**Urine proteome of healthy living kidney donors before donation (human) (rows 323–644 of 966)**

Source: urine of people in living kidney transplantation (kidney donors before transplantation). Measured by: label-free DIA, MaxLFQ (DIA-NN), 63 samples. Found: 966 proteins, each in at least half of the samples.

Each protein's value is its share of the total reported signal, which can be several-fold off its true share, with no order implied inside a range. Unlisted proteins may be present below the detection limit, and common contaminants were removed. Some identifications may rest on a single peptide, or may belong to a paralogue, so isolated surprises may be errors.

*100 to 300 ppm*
- ADAMTSL2 ADAMTS-like protein 2
- CETP Cholesteryl ester transfer protein
- CFH Complement factor H
- CHMP2B Charged multivesicular body protein 2b
- CLMP CXADR-like membrane protein
- DEFB1 Beta-defensin 1
- DSP Desmoplakin
- FBP2 Fructose-1,6-bisphosphatase isozyme 2
- FGB Fibrinogen beta chain
- GAS6 Growth arrest-specific protein 6
- GM2A Ganglioside GM2 activator
- GNAI3 Guanine nucleotide-binding protein G(i) subunit alpha-3
- GNB2 Guanine nucleotide-binding protein G(I)/G(S)/G(T) subunit beta-2
- GOT1 Aspartate aminotransferase, cytoplasmic
- HAVCR2 Hepatitis A virus cellular receptor 2
- HEXB Beta-hexosaminidase subunit beta
- HRG Histidine-rich glycoprotein
- HSPA1A/HSPA1B Heat shock 70 kDa protein 1A
- IGKV2D-24/IGKV2-24 Probable non-functional immunoglobulin kappa variable 2D-24
- IL1RAP Interleukin-1 receptor accessory protein
- JCHAIN Immunoglobulin J chain
- LYPD3 Ly6/PLAUR domain-containing protein 3
- MEGF8 Multiple epidermal growth factor-like domains protein 8
- PEBP1 Phosphatidylethanolamine-binding protein 1
- PECAM1 Platelet endothelial cell adhesion molecule
- PROM1 Prominin-1
- SLC3A2 Amino acid transporter heavy chain SLC3A2
- UPK1A Uroplakin-1a
- UPK2 Uroplakin-2
- VPS4B Vacuolar protein sorting-associated protein 4B

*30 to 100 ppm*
- ABCB1 ATP-dependent translocase ABCB1
- ABI3BP Target of Nesh-SH3
- ACTN4 Alpha-actinin-4
- ACY1 Aminoacylase-1
- ADGRL1 Adhesion G protein-coupled receptor L1
- ADH5 Alcohol dehydrogenase class-3
- AHCY Adenosylhomocysteinase
- AHCYL1/AHCYL2 S-adenosylhomocysteine hydrolase-like protein 1
- AKR1B1 Aldo-keto reductase family 1 member B1
- ALCAM CD166 antigen
- ALDH1A1 Aldehyde dehydrogenase 1A1
- ALDH1L1 Cytosolic 10-formyltetrahydrofolate dehydrogenase
- ALDOA Fructose-bisphosphate aldolase A
- ANXA6 Annexin A6
- ANXA7 Annexin A7
- APCS Serum amyloid P-component
- APEH Acylamino-acid-releasing enzyme
- ARG1 Arginase-1
- ARHGDIA Rho GDP-dissociation inhibitor 1
- ARPC4 Actin-related protein 2/3 complex subunit 4
- ARRDC1 Arrestin domain-containing protein 1
- ARSA Arylsulfatase A
- ARSB Arylsulfatase B
- ARSF Arylsulfatase F
- ART3 Ecto-ADP-ribosyltransferase 3
- ATP1A1 Sodium/potassium-transporting ATPase subunit alpha-1
- ATP6V1A V-type proton ATPase catalytic subunit A
- B2M Beta-2-microglobulin
- B4GALT1 Beta-1,4-galactosyltransferase 1
- B4GALT5 Beta-1,4-galactosyltransferase 5
- B4GAT1 Beta-1,4-glucuronyltransferase 1
- BAIAP2 BAR/IMD domain-containing adapter protein 2
- BBOX1 Gamma-butyrobetaine dioxygenase
- BCAM Basal cell adhesion molecule
- BDH2 Dehydrogenase/reductase SDR family member 6
- BGN Biglycan
- BST1 ADP-ribosyl cyclase/cyclic ADP-ribose hydrolase 2
- C9 Complement component C9
- CA2 Carbonic anhydrase 2
- CACNA2D1 Voltage-dependent calcium channel subunit alpha-2/delta-1
- CADM2 Cell adhesion molecule 2
- CAPN1 Calpain-1 catalytic subunit
- CAPN7 Calpain-7
- CAPZA1 F-actin-capping protein subunit alpha-1
- CAPZB F-actin-capping protein subunit beta
- CAT Catalase
- CBR1 Carbonyl reductase [NADPH] 1
- CD160 CD160 antigen
- CD300LF CMRF35-like molecule 1
- CD46 Membrane cofactor protein
- CD58 Lymphocyte function-associated antigen 3
- CD93 Complement component C1q receptor
- CDC42 Cell division control protein 42 homolog
- CDH19 Cadherin-19
- CDH5 Cadherin-5
- CDH6 Cadherin-6
- CEACAM6 Cell adhesion molecule CEACAM6
- CFHR4 Complement factor H-related protein 4
- CHGB Secretogranin-1
- CHMP4B Charged multivesicular body protein 4b
- CHMP5 Charged multivesicular body protein 5
- CILP2 Cartilage intermediate layer protein 2
- CKB Creatine kinase B-type
- CLEC3B Tetranectin
- CLN5 Bis(monoacylglycero)phosphate synthase CLN5
- CMBL Carboxymethylenebutenolidase homolog
- COCH Cochlin
- COL1A2 Collagen alpha-2(I) chain
- COL4A1/COL4A5 Collagen alpha-1(IV) chain
- COL6A3 Collagen alpha-3(VI) chain
- COMP Cartilage oligomeric matrix protein
- COTL1 Coactosin-like protein
- CPE Carboxypeptidase E
- CPNE3 Copine-3
- CRB2 Protein crumbs homolog 2
- CRISP3 Cysteine-rich secretory protein 3
- CRNN Cornulin
- CRTAC1 Cartilage acidic protein 1
- CST3 Cystatin-C
- CST6 Cystatin-M
- CTSG Cathepsin G
- CTSH Pro-cathepsin H
- CTSL Procathepsin L
- DDC Aromatic-L-amino-acid decarboxylase
- DEFA1/DEFA3 Neutrophil defensin 1
- DSG2 Desmoglein-2
- ECM1 Extracellular matrix protein 1
- EEF2 Elongation factor 2
- EFEMP2 EGF-containing fibulin-like extracellular matrix protein 2
- EFNB1 Ephrin-B1
- EHD4 EH domain-containing protein 4
- EIF6 Eukaryotic translation initiation factor 6
- ELANE Neutrophil elastase
- ENO1 Alpha-enolase
- EPHB2 Ephrin type-B receptor 2
- EPHB6 Ephrin type-B receptor 6
- EPS8 Epidermal growth factor receptor kinase substrate 8
- EPS8L2 Epidermal growth factor receptor kinase substrate 8-like protein 2
- F11R Junctional adhesion molecule A
- FABP1 Fatty acid-binding protein, liver
- FABP3 Fatty acid-binding protein, heart
- FAM151A Protein FAM151A
- FAT4 Protocadherin Fat 4
- FBN1 Fibrillin-1
- FCER2 Low affinity immunoglobulin epsilon Fc receptor
- FGG Fibrinogen gamma chain
- FGL2 Fibroleukin
- FRK Tyrosine-protein kinase FRK
- FSHB Follitropin subunit beta
- FTL Ferritin light chain
- FUCA2 Plasma alpha-L-fucosidase
- GALM Galactose mutarotase
- GDI2 Rab GDP dissociation inhibitor beta
- GGCT Gamma-glutamylcyclotransferase
- GLA Alpha-galactosidase A
- GLG1 Golgi apparatus protein 1
- GNA11 Guanine nucleotide-binding protein subunit alpha-11
- GP1BA Platelet glycoprotein Ib alpha chain
- GPC1 Glypican-1
- GPC3 Glypican-3
- GPC4 Glypican-4
- GPD1 Glycerol-3-phosphate dehydrogenase [NAD(+)], cytoplasmic
- GPI Glucose-6-phosphate isomerase
- GPRC5A Retinoic acid-induced protein 3
- GPX3 Glutathione peroxidase 3
- GSR Glutathione reductase, mitochondrial
- GSS Glutathione synthetase
- GSTO1 Glutathione S-transferase omega-1
- H3C1/H3-3A/H3-4/… Histone H3.1
- HEG1 Protein HEG homolog 1
- HSP90AA1 Heat shock protein HSP 90-alpha
- HSP90AB1 Heat shock protein HSP 90-beta
- HSP90B1 Endoplasmin
- HSPA5 Endoplasmic reticulum chaperone BiP
- ICAM1 Intercellular adhesion molecule 1
- IGF2R Cation-independent mannose-6-phosphate receptor
- IGFALS Insulin-like growth factor-binding protein complex acid labile subunit
- IGFBP3 Insulin-like growth factor-binding protein 3
- IGHV3-13 Immunoglobulin heavy variable 3-13
- IGHV3-23/IGHV3-30/IGHV3-30-5 Immunoglobulin heavy variable 3-23
- IGHV3-49 Immunoglobulin heavy variable 3-49
- IGHV4-28 Immunoglobulin heavy variable 4-28
- IGKV4-1 Immunoglobulin kappa variable 4-1
- IGLON5 IgLON family member 5
- IGLV3-19 Immunoglobulin lambda variable 3-19
- IGLV3-21 Immunoglobulin lambda variable 3-21
- IGLV3-25 Immunoglobulin lambda variable 3-25
- IGLV7-46 Immunoglobulin lambda variable 7-46
- IGLV8-61 Immunoglobulin lambda variable 8-61
- IL1R2 Interleukin-1 receptor type 2
- ITFG1 T-cell immunomodulatory protein
- ITIH1 Inter-alpha-trypsin inhibitor heavy chain H1
- ITM2B Integral membrane protein 2B
- JAML Junctional adhesion molecule-like
- KIAA0319L Dyslexia-associated protein KIAA0319-like protein
- KIF12 Kinesin-like protein KIF12
- KRAS GTPase KRas
- L1CAM Neural cell adhesion molecule L1
- LAMC1 Laminin subunit gamma-1
- LCP1 Plastin-2
- LDHA L-lactate dehydrogenase A chain
- LEAP2 Liver-expressed antimicrobial peptide 2
- LSAMP Limbic system-associated membrane protein
- LTBP1 Latent-transforming growth factor beta-binding protein 1
- LTBP2 Latent-transforming growth factor beta-binding protein 2
- LUM Lumican
- MAL2 Protein MAL2
- MANBA Beta-mannosidase
- MITD1 MIT domain-containing protein 1
- MMP9 Matrix metalloproteinase-9
- MMRN1 Multimerin-1
- MUC6 Mucin-6
- MYDGF Myeloid-derived growth factor
- MYH9 Myosin-9
- MYO1C Unconventional myosin-Ic
- NAGA Alpha-N-acetylgalactosaminidase
- NCSTN Nicastrin
- NECTIN1 Nectin-1
- NECTIN4 Nectin-4
- NEGR1 Neuronal growth regulator 1
- NEO1 Neogenin
- NPHS2 Podocin
- NPR3 Atrial natriuretic peptide receptor 3
- NTM Neurotrimin
- OAF Out at first protein homolog
- OGFOD3 2-oxoglutarate and iron-dependent oxygenase domain-containing protein 3
- OLFM4 Olfactomedin-4
- PAM Peptidyl-glycine alpha-amidating monooxygenase
- PCDH1 Protocadherin-1
- PCDHGC3 Protocadherin gamma-C3
- PCK1 Phosphoenolpyruvate carboxykinase, cytosolic [GTP]
- PCOLCE Procollagen C-endopeptidase enhancer 1
- PDCD10 Programmed cell death protein 10
- PDCD1LG2 Programmed cell death 1 ligand 2
- PDGFRB Platelet-derived growth factor receptor beta
- PDZK1 Na(+)/H(+) exchange regulatory cofactor NHE-RF3
- PEPD Xaa-Pro dipeptidase
- PFN1 Profilin-1
- PGAM1 Phosphoglycerate mutase 1
- PGD 6-phosphogluconate dehydrogenase, decarboxylating
- PGLS 6-phosphogluconolactonase
- PGM2 Phosphopentomutase
- PLA2G15 Lysosomal phospholipase A and acyltransferase
- PLSCR1 Phospholipid scramblase 1
- PLXDC2 Plexin domain-containing protein 2
- PNP Purine nucleoside phosphorylase
- PPL Periplakin
- PPT2 Lysosomal thioesterase PPT2
- PRDX1 Peroxiredoxin-1
- PRDX2 Peroxiredoxin-2
- PRDX6 Peroxiredoxin-6
- PRKCSH Glucosidase 2 subunit beta
- PROM2 Prominin-2
- PRSS8 Prostasin
- PRTN3 Myeloblastin
- PTGR1 Prostaglandin reductase 1
- PTK7 Inactive tyrosine-protein kinase 7
- PTPRG Receptor-type tyrosine-protein phosphatase gamma
- PTPRM Receptor-type tyrosine-protein phosphatase mu
- RAB11A/RAB11B Ras-related protein Rab-11A
- RAB7A Ras-related protein Rab-7a
- RALA Ras-related protein Ral-A
- RARRES1 Retinoic acid receptor responder protein 1
- RBP5 Retinol-binding protein 5
- RDX Radixin
- RHOC/RHOA Rho-related GTP-binding protein RhoC
- RNASE3 Eosinophil cationic protein
- RNASET2 Ribonuclease T2
- RNF149 E3 ubiquitin-protein ligase RNF149
- S100A9 Protein S100-A9
- SCARB2 Lysosome membrane protein 2
- SCPEP1 Retinoid-inducible serine carboxypeptidase
- SDC2 Syndecan-2
- SDK1 Protein sidekick-1
- SELENOP Selenoprotein P
- SELL L-selectin
- SEMA5A Semaphorin-5A
- SERPINB13 Serpin B13
- SERPIND1 Heparin cofactor 2
- SERPINF1 Pigment epithelium-derived factor
- SERPINI1 Neuroserpin
- SHMT1 Serine hydroxymethyltransferase, cytosolic
- SLC12A3 Solute carrier family 12 member 3
- SLC2A5 Solute carrier family 2, facilitated glucose transporter member 5
- SLC6A19 Sodium-dependent neutral amino acid transporter B(0)AT1
- SORD Sorbitol dehydrogenase
- SORL1 Sortilin-related receptor
- SPARCL1 SPARC-like protein 1
- SPINT2 Kunitz-type protease inhibitor 2
- TACC2 Transforming acidic coiled-coil-containing protein 2
- TALDO1 Transaldolase
- THBS1 Thrombospondin-1
- TMEM106B Transmembrane protein 106B
- TMPRSS2 Transmembrane protease serine 2
- TNC Tenascin
- TNFRSF10C Tumor necrosis factor receptor superfamily member 10C
- TNXB Tenascin-X
- TPI1 Triosephosphate isomerase
- TPP1 Tripeptidyl-peptidase 1
- TRHDE Thyrotropin-releasing hormone-degrading ectoenzyme
- TSG101 Tumor susceptibility gene 101 protein
- TTR Transthyretin
- TUBA1B/TUBA1A/TUBA1C Tubulin alpha-1B chain
- TXN Thioredoxin
- TYRO3 Tyrosine-protein kinase receptor TYRO3
- UEVLD Ubiquitin-conjugating enzyme E2 variant 3
- VAT1 Synaptic vesicle membrane protein VAT-1 homolog
- VCAM1 Vascular cell adhesion protein 1
- VCP Transitional endoplasmic reticulum ATPase
- VDAC1 Non-selective voltage-gated ion channel VDAC1
- VMO1 Vitelline membrane outer layer protein 1 homolog
- VTA1 Vacuolar protein sorting-associated protein VTA1 homolog
- VWF von Willebrand factor
- WDR1 WD repeat-containing protein 1
- YWHAE 14-3-3 protein epsilon
- YWHAQ 14-3-3 protein theta

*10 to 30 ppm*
- AHNAK Neuroblast differentiation-associated protein AHNAK
- APLP2 Amyloid beta precursor like protein 2
- CALR Calreticulin
- DDAH2 Putative hydrolase DDAH2
- ERO1A ERO1-like protein alpha
- IDS Iduronate 2-sulfatase
- IL2RB Interleukin-2 receptor subunit beta
- JUP Junction plakoglobin
- NAPRT Nicotinate phosphoribosyltransferase
- NCAM2 Neural cell adhesion molecule 2
- NPEPPS Puromycin-sensitive aminopeptidase
- RARRES2 Retinoic acid receptor responder protein 2
- TGOLN2 Trans-Golgi network integral membrane protein 2
- TWSG1 Twisted gastrulation protein homolog 1
- UBA1 Ubiquitin-like modifier-activating enzyme 1
- UNC5C Netrin receptor UNC5C